Title: Cricetulus griseus I79_000397 (Multidrug resistance-associated protein 4)

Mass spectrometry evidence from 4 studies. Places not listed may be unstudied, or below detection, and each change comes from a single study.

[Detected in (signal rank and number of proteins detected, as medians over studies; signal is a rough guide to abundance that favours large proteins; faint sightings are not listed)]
CHO-K1GS cells; rank 530 of 4700 (1 study)
CHO-K1 cells; rank 2200 of 4200 (2 studies, 1600 to 2800)

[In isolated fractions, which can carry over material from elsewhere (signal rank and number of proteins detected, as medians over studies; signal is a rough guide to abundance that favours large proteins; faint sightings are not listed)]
CHO cells, subcellular fractions pooled; rank 1400 of 4600 (1 study)